RPS6KA6 (Ribosomal protein S6 kinase alpha-6), Homo sapiens

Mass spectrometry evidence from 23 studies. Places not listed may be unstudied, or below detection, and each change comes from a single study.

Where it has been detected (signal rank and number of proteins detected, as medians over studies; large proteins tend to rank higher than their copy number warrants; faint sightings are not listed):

* iPSC-derived neural stem cells (Homo sapiens with Zika virus): rank 150 of 1500 (1 study)
* iPSC-derived neural stem cells: rank 160 of 1500 (1 study)
* iPSC-derived neural stem cells (Homo sapiens with Dengue virus): rank 160 of 1500 (1 study)
* THP-1 macrophages: rank 2900 of 7100 (1 study)
* endometrium: rank 2200 of 4000 (1 study)
* THP-1 macrophages (Homo sapiens with Vaccinia virus): rank 3100 of 7200 (1 study)
* cerebellum: rank 2500 of 3900 (1 study)
* fibroblasts (Homo sapiens with Human betaherpesvirus 5): rank 3800 of 6900 (1 study)
* fibroblasts: rank 3900 of 6800 (1 study)
* KCNR cells: rank 4500 of 8700 (1 study)
* cancer-associated fibroblasts: rank 4000 of 6400 (1 study)
* HFFF-TERT fibroblasts: rank 4200 of 6900 (2 studies, 3700 to 4700)
* fibroblasts (Homo sapiens with human cytomegalovirus): rank 4300 of 6600 (1 study)
* HFFF-TERT fibroblasts (Homo sapiens with Vaccinia virus): rank 4500 of 6900 (2 studies, 4000 to 5000)
* Mast97 cells: rank 5100 of 8700 (1 study)
* LPS141 cells: rank 4600 of 6600 (1 study)
* MAST109 cells: rank 5400 of 8700 (1 study)
* SH-SY5Y cells: rank 5700 of 9000 (2 studies, 5300 to 6200)
* induced pluripotent stem cells: rank 5700 of 8700 (2 studies, 5500 to 5900)
* MDA-MB-231 cells: rank 6100 of 9400 (1 study)

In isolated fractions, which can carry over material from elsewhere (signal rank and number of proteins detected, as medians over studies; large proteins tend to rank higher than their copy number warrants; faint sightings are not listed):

* MDA-MB-231 cells, mitochondria: rank 240 of 2100 (1 study)
* MCF-12F cells, mitochondria: rank 320 of 2100 (1 study)

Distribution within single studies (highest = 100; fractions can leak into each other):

* HCC1419 cells 100, HCC38 cells 61, MCF7 cells 42, SUM149PT cells 37, down to CAL-51 cells 22
* MDA-MB-231 cells mitochondria 100, MCF-12F cells mitochondria 92, T47D cells mitochondria 16

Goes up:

* proliferative early-passage human IMR90 lung fibroblasts | Inflachromene (5 days) vs untreated | quantified only in Inflachromene (n=3)
* human induced pluripotent stem cells 201B7 vs human dermal fibroblasts HDF1388 in culture | iPSC 201B7 vs parental dermal fibroblasts | quantified only in iPSC (n=3)
* human NCI-H1944 lung adenocarcinoma cells | IFN-γ (24 h) vs no IFN-γ, both with negative control siRNA | 1.4× (n=3)
* human NCI-H1944 lung adenocarcinoma cells | IFN-γ (48 h) vs no IFN-γ, both with negative control siRNA | 1.7× (n=3)

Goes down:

* embryoid bodies differentiated from human HS980 embryonic stem cells vs human HS980 embryonic stem cells | embryoid body differentiation vs undifferentiated stem cells | 1.4× (n=3)
* proliferative early-passage human IMR90 lung fibroblasts | DMAG-17 (3 days) vs untreated | quantified only in untreated (n=3)
* H9 human embryonic stem cells differentiating into induced neurons by NGN2 induction | day 8 vs day 0 of neuronal differentiation | 1.4× (n=2)
* H9 human embryonic stem cells differentiating into induced neurons by NGN2 induction | day 10 vs day 0 of neuronal differentiation | 1.4× (n=2)
* H9 human embryonic stem cells differentiating into induced neurons by NGN2 induction | day 12 vs day 0 of neuronal differentiation | 1.5× (n=2)
* human KOLF2.1J iPSCs differentiated into neurons in culture | day 3 of neuronal differentiation vs undifferentiated iPSCs | quantified only in day 0 (n=5)
* human MCF7 breast cancer cells | tamoxifen-resistant (TAMR) cells with 4-hydroxytamoxifen vs parental cells in normal medium | quantified only in parental (n=3)

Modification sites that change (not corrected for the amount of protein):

* S372 phosphorylation (Q9UK32): human DLD-1 cells | 10% serum (10 min) vs untreated | 5.6× lower (n=4)
* S372 phosphorylation (Q9UK32): human ML-1 cells | 10% serum (10 min) vs untreated | 3× lower (n=4)
* S378 phosphorylation (Q9UK32): human ML-1 cells | 10% serum (10 min) vs untreated | 1.9× higher (n=4)
* S389 phosphorylation (Q9UK32): human HaCaT cells | 10% serum (10 min) vs untreated | 2.7× higher (n=4)
* T368 phosphorylation (Q9UK32): human BT-474 cells | 10% serum (10 min) vs untreated | 6.2× higher (n=4)
* T368 and/or S378 phosphorylation (Q9UK32): human SH-SY5Y neuroblastoma cells, serum-starved for 4 h | 1Ins analog (10 nM, 15 min) vs unstimulated | quantified only in 1Ins analog (n=6)